== Sus scrofa Endoplasmic reticulum lectin 1 (ERLEC1) [A0A287ARF1] ==

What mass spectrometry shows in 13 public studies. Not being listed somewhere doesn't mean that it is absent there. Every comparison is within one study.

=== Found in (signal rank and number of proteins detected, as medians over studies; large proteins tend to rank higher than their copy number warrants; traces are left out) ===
- anterior pituitary cells | rank 810 of 6400 (1 study)
- endometrium | rank 980 of 5100 (1 study)
- pancreas | rank 1200 of 6500 (2 studies, 1000 to 1400)
- pituitary gland | rank 1600 of 6400 (1 study)
- proximal colon | rank 1500 of 3500 (1 study)
- distal colon | rank 1400 of 3200 (1 study)
- cecum | rank 1500 of 3500 (1 study)
- IPEC-J2 cells | rank 1200 of 2000 (1 study)
- IPEC-J2 cells (Sus scrofa with Salmonella enterica) | rank 1200 of 2100 (1 study)
- pancreatic ductal organoids | rank 2500 of 8300 (1 study)
- stomach fundus | rank 1400 of 2400 (1 study)
- liver | rank 2400 of 5600 (1 study)
- lung | rank 2800 of 6100 (1 study)
- duodenum | rank 2100 of 3500 (1 study)
- granulosa cells | rank 2400 of 3700 (2 studies, 2100 to 2700)
- left atrium | rank 3400 of 5200 (1 study)
- right atrium | rank 3400 of 5200 (1 study)